== Pseudomonas aeruginosa PA3694 (Lipoprotein) ==

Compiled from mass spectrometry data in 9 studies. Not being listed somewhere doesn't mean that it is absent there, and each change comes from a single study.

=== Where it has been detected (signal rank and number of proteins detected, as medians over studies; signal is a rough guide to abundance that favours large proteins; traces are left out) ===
* cultured cells (Pseudomonas aeruginosa with Pseudomonas phage phiKZ): no. 1200 of 3300 (1 study)
* cultured cells: no. 1400 of 3500 (6 studies, 870 to 2600)
* cultured cells (Pseudomonas aeruginosa with Pseudomonas phage WCHPA-P1): no. 2100 of 3400 (1 study)

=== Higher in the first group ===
* carbenicillin (4 h) vs untreated 4 h control [Pseudomonas aeruginosa clinical isolate LESB58 grown in cation-adjusted Mueller-Hinton broth]: 1.8× (n=4)
* oxaborole-resistant mutant 5 vs wild type [Pseudomonas aeruginosa cultured in LB medium to early stationary phase]: 4.5× (n=4)
* oxaborole-resistant mutant 7 vs wild type [Pseudomonas aeruginosa cultured in LB medium to early stationary phase]: 3.3× (n=4)
* oxaborole-resistant mutant 10 vs wild type [Pseudomonas aeruginosa cultured in LB medium to early stationary phase]: 3.9× (n=4)
* oxaborole-resistant mutant 11 vs wild type [Pseudomonas aeruginosa cultured in LB medium to early stationary phase]: 4.5× (n=4)

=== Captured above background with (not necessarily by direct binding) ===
* heme probe IW39 vs DMSO, cells grown in minimal medium [probe-labelled, biotin-enriched proteins from Pseudomonas aeruginosa PAO1 cells]: 3.5× (n=4)